Title: Thioredoxin-like protein YtpP (ytpP) in Bacillus subtilis

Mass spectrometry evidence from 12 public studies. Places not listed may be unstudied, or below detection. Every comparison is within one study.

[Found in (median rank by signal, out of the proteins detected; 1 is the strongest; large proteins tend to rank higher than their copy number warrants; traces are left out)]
spores and germinating cells | #280 of 1500 (1 study)
cultured cells | #470 of 1600 (8 studies, middle half 200 to 760)
pellicle biofilm | #590 of 2500 (1 study)
spores | #540 of 1500 (2 studies, 350 to 730)

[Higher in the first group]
3% ethanol (60 min) vs untreated, in stressosome deletion strain — Bacillus subtilis PY79 cells with clean deletion of rsbRA-rsbS and all other stressosome components — 2.1-fold (n=3)
3% ethanol (60 min) vs untreated, in rsbRA/rsbS stop-codon strain — Bacillus subtilis PY79 cells with stop codons in rsbRA and rsbS and deletion of other stressosome components — 2.7-fold (n=3)
transition phase vs late exponential phase, wild type — Bacillus subtilis 168 cells grown in LB — 1.6-fold (n=4)